**LL-diaminopimelate aminotransferase chloroplastic (ZEAMMB73_Zm00001d045004) in Zea mays**

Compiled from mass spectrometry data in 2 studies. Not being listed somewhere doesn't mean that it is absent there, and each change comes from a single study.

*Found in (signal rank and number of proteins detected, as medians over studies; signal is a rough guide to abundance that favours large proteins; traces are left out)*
- embryo — rank 870 of 1700 (1 study)
- root — rank 1200 of 2200 (1 study)

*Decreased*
- callus induced from immature embryo (one month) vs immature embryo, in callus induced in culture from immature zygotic embryos of maize Tuxpeño VS-535 vs immature zygotic embryos of maize Tuxpeño VS-535: 1.7x (n=3)